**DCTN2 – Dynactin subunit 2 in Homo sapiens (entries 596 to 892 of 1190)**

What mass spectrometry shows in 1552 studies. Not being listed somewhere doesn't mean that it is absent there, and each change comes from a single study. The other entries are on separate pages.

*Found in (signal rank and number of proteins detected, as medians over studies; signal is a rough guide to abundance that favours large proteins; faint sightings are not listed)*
- meningioma | no. 570 of 1600 (2 studies, 460 to 680)
- H1975 cells | no. 780 of 3000 (1 study)
- PEER cells | no. 830 of 3400 (1 study)
- embryonic stem cells | no. 1200 of 7100 (6 studies, 600 to 1500)
- lateral ganglionic eminence | no. 400 of 770 (1 study)
- neutrophils | no. 800 of 3100 (4 studies, 510 to 1200)
- conventional CD4+ T cells | no. 790 of 3000 (1 study)
- midbrain organoids | no. 950 of 4400 (2 studies, 140 to 1800)
- skin tumor | no. 1200 of 6500 (1 study)
- NCI-H2030 cells | no. 1100 of 5600 (2 studies, 1000 to 1200)
- CD3+ T cells | no. 800 of 3100 (1 study)
- iPSC-derived cardiac cells | no. 1200 of 6800 (1 study)
- lung airway cells | no. 560 of 1500 (1 study)
- transplanted colon organoids | no. 990 of 4700 (1 study)
- tumor interstitial fluid | no. 690 of 2200 (1 study)
- ME-1 cells | no. 1100 of 5800 (1 study)
- olfactory bulb | no. 800 of 3000 (2 studies, 290 to 1300)
- CD34+ bone marrow cells | no. 930 of 4100 (1 study)
- Hs 766T cells | no. 710 of 2400 (2 studies, 680 to 750)
- uterine fluid | no. 720 of 2400 (1 study)
- SK-MEL-239 cells | no. 1000 of 4700 (1 study)
- LNCaP cells | no. 1000 of 5000 (8 studies, middle half 890 to 1200)
- HPDE cells | no. 730 of 2500 (1 study)
- Merkel cell carcinoma xenograft tumor (Homo sapiens with Mus musculus) | no. 1500 of 11000 (1 study)
- macrophages | no. 880 of 3600 (2 studies, 700 to 1100)
- high-grade glioma | no. 860 of 3500 (2 studies, 640 to 1100)
- ovarian clear cell carcinoma cells | no. 1100 of 6100 (1 study)
- prostate cancer organoids | no. 1200 of 7100 (1 study)
- UPMD2 cells | no. 820 of 3200 (1 study)
- Huh7 xenograft tumor (Homo sapiens with Mus musculus) | no. 980 of 4400 (1 study)
- monocyte-derived dendritic cells | no. 680 of 2100 (1 study)
- HEL cells | no. 1100 of 5500 (1 study)
- oocytes | no. 650 of 1900 (1 study)
- left ventricle myocardium | no. 620 of 1700 (2 studies, 250 to 980)
- SUIT-2 cells | no. 710 of 2300 (2 studies, 650 to 770)
- JHOC-5 cells | no. 1200 of 6900 (2 studies, 630 to 1800)
- AML blasts | no. 1100 of 5800 (2 studies, 1000 to 1300)
- SNU-475 cells | no. 480 of 1000 (1 study)
- A549 cells (Homo sapiens with Human adenovirus C serotype 5) | no. 1100 of 5600 (1 study)
- upper respiratory tract swabs (Homo sapiens with Severe acute respiratory syndrome coronavirus 2) | no. 520 of 1200 (1 study)
- A673 cells | no. 1100 of 5900 (2 studies, 810 to 1500)
- MV4-11 cells | no. 1200 of 6300 (6 studies, 890 to 1300)
- CFPAC-1 cells | no. 700 of 2200 (2 studies, 680 to 720)
- bronchoalveolar lavage fluid | no. 670 of 2000 (3 studies, 200 to 950)
- activated CD4+ T cells | no. 880 of 3400 (1 study)
- triple-negative breast cancer cells | no. 720 of 2300 (1 study)
- subplate | no. 430 of 830 (1 study)
- skeletal muscle | no. 700 of 2200 (15 studies, middle half 630 to 950)
- SEM cells | no. 1400 of 8100 (1 study)
- MOLT-16 cells | no. 880 of 3400 (1 study)
- breast | no. 780 of 2600 (5 studies, 380 to 960)
- MIA PaCa-2 cells | no. 1100 of 5100 (13 studies, middle half 750 to 1100)
- placenta | no. 610 of 1600 (3 studies, 470 to 720)
- renal proximal tubular epithelial cells | no. 1300 of 7500 (1 study)
- Calu-3 cells (Homo sapiens with Severe acute respiratory syndrome coronavirus 2) | no. 1300 of 7400 (4 studies, 1100 to 1500)
- PLB-985 cells | no. 1200 of 5900 (1 study)
- osteosarcoma cells | no. 1300 of 7100 (1 study)
- gastric tumor tissue | no. 590 of 1500 (1 study)
- white blood cells | no. 700 of 2100 (2 studies, 280 to 1100)
- A431 cells | no. 1200 of 6200 (4 studies, 850 to 1400)
- duodenum | no. 560 of 1300 (2 studies, 420 to 700)
- regulatory T cells | no. 850 of 3100 (1 study)
- amnion | no. 710 of 2100 (1 study)
- CCRF-CEM cells | no. 930 of 3600 (1 study)
- RH36 cells | no. 1000 of 4300 (1 study)
- TEX cells | no. 1300 of 6800 (1 study)
- sperm | no. 790 of 2600 (9 studies, middle half 480 to 860)
- BE(2)-C cells | no. 1100 of 5400 (2 studies, 740 to 1600)
- renal proximal tubular epithelial cells (Homo sapiens with BK polyomavirus) | no. 1300 of 7500 (1 study)
- heart | no. 920 of 3500 (4 studies, 700 to 1400)
- ileum | no. 920 of 3500 (1 study)
- intestine | no. 720 of 2200 (1 study)
- PL45 cells | no. 780 of 2500 (1 study)
- small airway | no. 800 of 2600 (1 study)
- oral squamous cell carcinoma | no. 1100 of 4600 (1 study)
- meninges | no. 820 of 2800 (2 studies, 810 to 830)
- HT-29 cells | no. 1400 of 7500 (5 studies, 950 to 1600)
- differentiated SH-SY5Y cells | no. 570 of 1300 (1 study)
- myospheres | no. 780 of 2500 (1 study)
- CD8+ T cell clones | no. 840 of 2800 (1 study)
- epithelium overlying fibroblastic foci | no. 800 of 2500 (1 study)
- monocytes | no. 850 of 2900 (4 studies, 380 to 1000)
- exocrine pancreas parenchyma | no. 790 of 2500 (1 study)
- lung adenocarcinoma cells | no. 1300 of 7100 (2 studies, 520 to 2200)
- glioma stem cells | no. 1300 of 7000 (3 studies, 420 to 1400)
- HL-60 cells | no. 1100 of 4600 (6 studies, 470 to 1500)
- OCI-AML3 cells | no. 1000 of 4300 (3 studies, 1000 to 1500)
- Huh1 cells | no. 1200 of 5900 (2 studies, 820 to 1600)
- giant cell tumor of bone cells | no. 1300 of 7000 (1 study)
- 92-1 cells | no. 870 of 2900 (1 study)
- HepAD38 cells | no. 1100 of 4400 (1 study)
- C1R cells | no. 760 of 2200 (1 study)
- dermal interstitial fluid | no. 580 of 1300 (1 study)
- H441 cells | no. 1400 of 7600 (3 studies, 1200 to 1800)
- Hs 578T cells | no. 1200 of 5600 (2 studies, 750 to 1700)
- podocytes | no. 800 of 2400 (1 study)
- LM2 cells | no. 1400 of 7400 (1 study)
- MOLM-13 cells | no. 1100 of 4800 (4 studies, 1000 to 1400)
- T cells | no. 940 of 3300 (6 studies, 410 to 1500)
- NCI-H838 cells | no. 910 of 3100 (1 study)
- right ventricle myocardium | no. 830 of 2600 (1 study)
- colon organoids | no. 940 of 3300 (3 studies, 810 to 970)
- iPSC-derived microglia | no. 1100 of 4800 (4 studies, 520 to 3000)
- intrahepatic cholangiocarcinoma cell lines | no. 840 of 2700 (1 study)
- Caco-2 cells | no. 1100 of 4900 (6 studies, 800 to 2400)
- BEAS-2B cells | no. 1200 of 5100 (2 studies, 380 to 2000)
- colorectal tumor | no. 1000 of 4000 (5 studies, 840 to 2400)
- cultured breast cell line | no. 1400 of 6900 (1 study)
- kidney tubules | no. 1200 of 5000 (1 study)
- OE19 cells | no. 940 of 3200 (1 study)
- type 2 skeletal muscle fibers | no. 720 of 1900 (1 study)
- stratum corneum | no. 980 of 3500 (1 study)
- bone marrow plasma cells | no. 1200 of 4900 (2 studies, 950 to 1400)
- OE33 cells | no. 1100 of 4600 (2 studies, 970 to 1300)
- glioblastoma | no. 970 of 3400 (8 studies, middle half 630 to 1100)
- lung alveoli | no. 690 of 1700 (1 study)
- T24 cells | no. 910 of 3000 (3 studies, 550 to 1000)
- sonicate fluid | no. 880 of 2700 (1 study)
- CHLA-266 cells | no. 880 of 2700 (1 study)
- cytotrophoblast progenitor cells | no. 910 of 2900 (1 study)
- inner limiting membrane | no. 440 of 670 (1 study)
- OECM-1 cells | no. 1400 of 6700 (1 study)
- leukocytes | no. 500 of 880 (1 study)
- IMR-32 cells | no. 960 of 3200 (1 study)
- mature scar | no. 640 of 1400 (1 study)
- MEL202 R625G-DEG cells | no. 1500 of 7900 (1 study)
- esophageal epithelium | no. 860 of 2500 (1 study)
- CuFi-5 cells | no. 1000 of 3700 (1 study)
- P12-ICHIKAWA cells | no. 990 of 3300 (1 study)
- cerebellar white matter | no. 510 of 890 (1 study)
- SF188 cells | no. 910 of 2800 (1 study)
- colorectal adenoma | no. 1200 of 5200 (2 studies, 770 to 1700)
- fibroblastic foci | no. 780 of 2000 (2 studies, 640 to 920)
- iPS cells | no. 1000 of 3400 (5 studies, 830 to 1500)
- Huh-7 Lunet cells | no. 910 of 2700 (1 study)
- KM12 cells | no. 1300 of 5500 (2 studies, 1000 to 1600)
- Calu-3 cells | no. 1500 of 7400 (2 studies, 1400 to 1600)
- embryo | no. 610 of 1200 (1 study)
- tear fluid | no. 970 of 3000 (5 studies, 340 to 1100)
- acute myeloid leukemia cells | no. 1200 of 4300 (1 study)
- pancreatic ductal adenocarcinoma cells | no. 670 of 1400 (1 study)
- iPSC-derived cardiomyocyte differentiation culture | no. 1200 of 4400 (1 study)
- SGBS preadipocytes | no. 900 of 2600 (1 study)
- KG-1 cells | no. 1400 of 6000 (1 study)
- THP-1 cells (Homo sapiens with Mycobacterium marinum) | no. 980 of 3100 (1 study)
- THP-1 cells | no. 1200 of 4400 (19 studies, middle half 820 to 1400)
- low-density neutrophils | no. 1000 of 3200 (1 study)
- lymph node | no. 800 of 2000 (1 study)
- HepG2 cells | no. 1400 of 6000 (20 studies, middle half 1000 to 1600)
- UMRC-2 cells | no. 880 of 2400 (1 study)
- head and neck squamous cell carcinoma tumor | no. 1700 of 9200 (1 study)
- Capan-2 cells | no. 890 of 2400 (3 studies, 840 to 1400)
- WM-266-4 cells | no. 900 of 2500 (1 study)
- left atrial appendage | no. 850 of 2200 (1 study)
- THP-1 macrophages | no. 1200 of 4000 (10 studies, middle half 990 to 1400)
- LS174T cells | no. 1300 of 4700 (2 studies, 860 to 1600)
- SK-HEP-1 cells | no. 1100 of 3600 (1 study)
- ileal surface epithelium | no. 590 of 1100 (1 study)
- myocardium | no. 970 of 2800 (1 study)
- naive B cells | no. 1000 of 3300 (2 studies, 880 to 1200)
- pelvis bone marrow | no. 1400 of 5500 (1 study)
- urothelial cells (Homo sapiens with BK polyomavirus) | no. 1600 of 7500 (1 study)
- bone marrow | no. 1100 of 3800 (2 studies, 1000 to 1300)
- KG-1a cells | no. 1400 of 6000 (1 study)
- pelvis | no. 1400 of 5400 (1 study)
- B-ALL cells | no. 790 of 1800 (1 study)
- reticulocytes | no. 630 of 1200 (1 study)
- HEK293T cells (Homo sapiens with Human immunodeficiency virus 2) | no. 530 of 810 (1 study)
- THP-1 cells (Homo sapiens with Semliki Forest virus) | no. 1300 of 4900 (1 study)
- Huh7 cells (Homo sapiens with Poliovirus) | no. 790 of 1800 (1 study)
- CD4+ CAR-T cells | no. 1300 of 5100 (1 study)
- HPAF-II cells | no. 970 of 2700 (3 studies, 830 to 1300)
- SKM-1 cells | no. 1500 of 6000 (1 study)
- BJ fibroblasts | no. 940 of 2500 (1 study)
- oral squamous cell carcinoma tissue | no. 780 of 1700 (1 study)
- GP2d cells | no. 1500 of 6200 (1 study)
- ChiPS4 cells | no. 1200 of 3900 (1 study)
- urothelial cells | no. 1600 of 7500 (1 study)
- VM-Cub-1 cells | no. 930 of 2400 (1 study)
- cardiac fibroblasts | no. 1100 of 3200 (2 studies, 740 to 1400)
- LN-229 cells | no. 1000 of 2900 (1 study)
- BxPC-3 cells | no. 920 of 2400 (1 study)
- hTERT-BJ-5ta fibroblasts | no. 920 of 2300 (1 study)
- gastric tumor stroma | no. 750 of 1500 (1 study)
- CD8+ T cells | no. 930 of 2400 (4 studies, 790 to 1100)
- umbilical cord blood | no. 900 of 2200 (1 study)
- HaCaT cells (Homo sapiens with Human alphaherpesvirus 1) | no. 1500 of 5800 (1 study)
- type 1 skeletal muscle fibers | no. 840 of 1900 (1 study)
- iPSC-derived endothelial cells | no. 1600 of 6700 (1 study)
- Huh7 cells (Homo sapiens with Zika virus) | no. 820 of 1800 (1 study)
- HEK293T cells (Homo sapiens with Human immunodeficiency virus 1) | no. 550 of 800 (1 study)
- B cells | no. 1000 of 2900 (3 studies, 710 to 1200)
- liver | no. 1300 of 4700 (20 studies, middle half 1000 to 1600)
- tumor-associated macrophages | no. 1300 of 4700 (2 studies, 1300 to 1400)
- ascending colon | no. 940 of 2300 (1 study)
- seminal vesicle | no. 840 of 1800 (1 study)
- D283 Med cells | no. 1900 of 9600 (1 study)
- gastric tumor tissue immune cells | no. 800 of 1600 (1 study)
- thyroid | no. 880 of 1900 (3 studies, 480 to 1500)
- saliva (microbial community with Homo sapiens) | no. 740 of 1400 (1 study)
- Burkitt lymphoma tumor | no. 1400 of 4900 (1 study)
- 451Lu cells | no. 1300 of 4000 (1 study)
- LN-18 cells | no. 960 of 2300 (1 study)
- proximal tubular epithelial cells | no. 1600 of 6400 (1 study)
- HD-MB03 cells | no. 1300 of 4300 (2 studies, 1100 to 1600)
- 2102Ep cells | no. 1100 of 3200 (1 study)
- hepatocytes | no. 1200 of 3500 (7 studies, 1100 to 1800)
- monocytes (Homo sapiens with Zika virus) | no. 1100 of 2800 (1 study)
- cervical squamous cell carcinoma cells | no. 1600 of 6300 (1 study)
- HCCLM3 cells | no. 1600 of 5800 (1 study)
- gingival crevicular fluid | no. 610 of 880 (1 study)
- H460 cells | no. 1400 of 4800 (2 studies, 1300 to 1500)
- induced hepatocytes | no. 1600 of 5900 (1 study)
- RPMI-8226 cells | no. 1600 of 6200 (2 studies, 940 to 2300)
- urine | no. 1000 of 2400 (2 studies, 940 to 1100)
- iPSC-derived astrocytes | no. 1700 of 6800 (4 studies, 350 to 3800)
- pancreatic ductal adenocarcinoma xenograft (Homo sapiens with Mus musculus) | no. 1100 of 2800 (1 study)
- pancreatic stroma | no. 950 of 2000 (1 study)
- nasal secretions | no. 800 of 1400 (1 study)
- decidua | no. 930 of 1900 (1 study)
- brainstem | no. 1400 of 4000 (1 study)
- Ishikawa cells | no. 1600 of 5400 (2 studies, 830 to 2300)
- alveoli | no. 810 of 1400 (1 study)
- QH cells | no. 1300 of 3500 (1 study)
- anterior lens capsule | no. 1600 of 5500 (1 study)
- nasal mucosa | no. 1100 of 2400 (2 studies, 570 to 1600)
- placenta barrier model | no. 1900 of 7000 (1 study)
- blood | no. 1000 of 2200 (2 studies, 560 to 1500)
- prostate tumor orthograft (Homo sapiens with Mus musculus) | no. 1200 of 3000 (1 study)
- HFE cells | no. 920 of 1700 (1 study)
- pleura | no. 1700 of 5500 (1 study)
- SCaBER cells | no. 1700 of 5400 (1 study)
- iPSC-derived neural stem cells (Homo sapiens with Dengue virus) | no. 880 of 1500 (1 study)
- outer annulus fibrosus | no. 890 of 1500 (1 study)
- HepaRG cells | no. 1100 of 2200 (3 studies, 1000 to 1100)
- iPSC-derived neural stem cells | no. 890 of 1500 (1 study)
- ABC-1 cells | no. 1300 of 3300 (1 study)
- amniotic fluid cells | no. 1200 of 2700 (1 study)
- KBM-7 cells | no. 2000 of 7500 (1 study)
- THP-1 macrophages (Homo sapiens with Vaccinia virus) | no. 2000 of 7200 (1 study)
- embryoid bodies | no. 2000 of 7200 (1 study)
- MCF7-TR cells | no. 840 of 1300 (1 study)
- fibroblasts (Homo sapiens with Human betaherpesvirus 5) | no. 2000 of 6900 (1 study)
- HBLAK cells | no. 1200 of 2400 (1 study)
- C3A cells | no. 1400 of 3400 (1 study)
- thrombus | no. 1100 of 2300 (1 study)
- diffuse intrinsic pontine glioma cells | no. 1200 of 2600 (1 study)
- temporal artery | no. 1600 of 4200 (1 study)
- HFE145 cells | no. 1200 of 2400 (1 study)
- OMM2.3 cells | no. 1400 of 3300 (1 study)
- limbal epithelial stem cells | no. 1600 of 4100 (1 study)
- SiHa cells | no. 940 of 1400 (1 study)
- iPSC-derived neural stem cells (Homo sapiens with Zika virus) | no. 960 of 1500 (1 study)
- Huh7 cells (Homo sapiens with Dengue virus) | no. 1100 of 1800 (1 study)
- terminal ileum | no. 980 of 1500 (1 study)
- HSC-6 cells | no. 1400 of 3200 (1 study)
- NBL-S cells | no. 1600 of 3900 (1 study)
- proximal colon | no. 1000 of 1600 (1 study)
- vertebra bone marrow | no. 1900 of 5400 (1 study)
- BT12 cells | no. 1200 of 2400 (1 study)
- NCI-H292 cells | no. 1200 of 2000 (1 study)
- PC-3 and PC-3M cells | no. 1300 of 2600 (1 study)
- distal colon | no. 1000 of 1600 (1 study)
- Flp-In T-REx 293 cells | no. 2400 of 8300 (1 study)
- MKN cells | no. 1300 of 2200 (1 study)
- appendix | no. 1200 of 2000 (1 study)
- metastatic pancreatic ductal adenocarcinoma tumor | no. 2300 of 7000 (1 study)
- N/TERT-1 keratinocytes | no. 2200 of 6900 (1 study)
- NUGC cells | no. 1300 of 2200 (1 study)
- pluripotent stem cells | no. 2100 of 5600 (1 study)
- hepatocyte spheroids | no. 1600 of 3200 (3 studies, 1100 to 1800)
- H1944 cells | no. 1500 of 2700 (1 study)
- rectal cancer | no. 1800 of 4000 (1 study)
- occipital artery | no. 1900 of 4200 (1 study)
- MUTZ-3 cells | no. 1900 of 4200 (1 study)
- KM12C cells | no. 2400 of 6800 (1 study)
- NLF cells | no. 1800 of 3600 (1 study)
- RERF-LC-KJ cells | no. 1700 of 3300 (1 study)
- sputum | no. 1400 of 2200 (2 studies, 1100 to 1700)
- epithelial cells | no. 1600 of 2900 (1 study)
- OV231 cells | no. 2600 of 7200 (1 study)
- SCC-25 cells | no. 1700 of 3300 (1 study)
- thoracic aorta | no. 2500 of 6800 (1 study)
- PEO1 cells | no. 2500 of 6300 (1 study)
- primary hepatocytes | no. 2400 of 5400 (2 studies, 1500 to 3200)
- KM12SM cells | no. 2600 of 6700 (1 study)
- intracellular in epithelial cells (Pseudomonas aeruginosa with Homo sapiens) | no. 2100 of 4200 (1 study)
- MKN45 cells | no. 1700 of 2400 (1 study)
- bladder cancer cell lines | no. 2400 of 4900 (1 study)
- RD cells (Homo sapiens with Enterovirus A71) | no. 1800 of 2600 (1 study)
- HFF cells infected with parasites (Toxoplasma gondii with Homo sapiens) | no. 2500 of 4000 (1 study)
- intermediate monocytes | no. 2700 of 4100 (1 study)
- iPSC-derived cardioids | no. 2900 of 4600 (1 study)
- KM12L4a cells | no. 3800 of 5600 (1 study)
- trophectoderm-like cells | no. 5100 of 8600 (1 study)

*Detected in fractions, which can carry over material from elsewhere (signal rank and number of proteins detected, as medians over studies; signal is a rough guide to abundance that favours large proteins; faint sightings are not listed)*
- fetal cortex cerebroids, soluble ECM fraction | no. 120 of 2800 (1 study)
- hippocampus, RIPA buffer extract | no. 180 of 4200 (1 study)